PA2868 – Terminase, Pseudomonas aeruginosa

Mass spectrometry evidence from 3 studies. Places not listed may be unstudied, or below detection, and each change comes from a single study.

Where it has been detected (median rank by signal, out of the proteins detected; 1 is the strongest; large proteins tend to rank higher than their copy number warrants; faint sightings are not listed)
- cultured cells (Pseudomonas aeruginosa with Pseudomonas phage WCHPA-P1); #1400 of 3400 (1 study)

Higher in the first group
- hydrogen peroxide (2 h) vs untreated 2 h control, in Pseudomonas aeruginosa clinical isolate LESB58 grown in cation-adjusted Mueller-Hinton broth: 3.2x (n=4)

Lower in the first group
- 10 µM D3 vs DMSO, in Pseudomonas aeruginosa PAO1 cells: 1.7x (n=4)